## Canis lupus RPL11 Ribosomal protein L11

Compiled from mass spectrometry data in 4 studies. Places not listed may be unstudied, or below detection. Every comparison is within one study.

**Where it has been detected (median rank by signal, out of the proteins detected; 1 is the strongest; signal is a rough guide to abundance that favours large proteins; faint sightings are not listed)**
endothelial colony-forming cells: #220 of 7200 (1 study)
SI-6 cells (Canis lupus familiaris with Influenza A virus): #300 of 1300 (1 study)
MDCK cells (Canis lupus familiaris with Influenza A virus): #320 of 1300 (1 study)

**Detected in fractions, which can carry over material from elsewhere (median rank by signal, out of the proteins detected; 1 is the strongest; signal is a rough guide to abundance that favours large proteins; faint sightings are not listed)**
ileum, mucus: #230 of 3100 (1 study)
jejunum, mucus: #270 of 3500 (1 study)
duodenum, mucus: #270 of 3300 (1 study)
cecum, mucus: #250 of 2700 (1 study)
distal colon, mucus: #300 of 3600 (1 study)
proximal colon, mucus: #360 of 3200 (1 study)

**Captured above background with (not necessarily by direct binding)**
streptavidin pull-downs of APEX2 proximity-labelled proteins from MDCK-II cells | Pals1-APEX2-EGFP (0 min) vs NES-APEX2 control | 3.1-fold (n=4)